**Streptomyces coelicolor SCO4043 Type II toxin-antitoxin system VapB family antitoxin**

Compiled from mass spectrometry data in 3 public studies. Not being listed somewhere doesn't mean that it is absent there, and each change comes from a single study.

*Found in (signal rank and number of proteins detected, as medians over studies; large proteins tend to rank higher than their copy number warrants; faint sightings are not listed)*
* cultured cells | rank 790 of 2000 (3 studies, 220 to 1100)

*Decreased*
* Streptomyces coelicolor colonies grown on SFM agar | strain 2H1A vs wild type | 1.7-fold (n=3)
* Streptomyces coelicolor colonies grown on SFM agar | strain 2H1I vs wild type | 2.5-fold (n=3)
* Streptomyces coelicolor colonies grown on SFM agar | strain 9H1A vs wild type | 3.1-fold (n=3)
* Streptomyces coelicolor colonies grown on SFM agar | strain 9H1B vs wild type | 1.9-fold (n=3)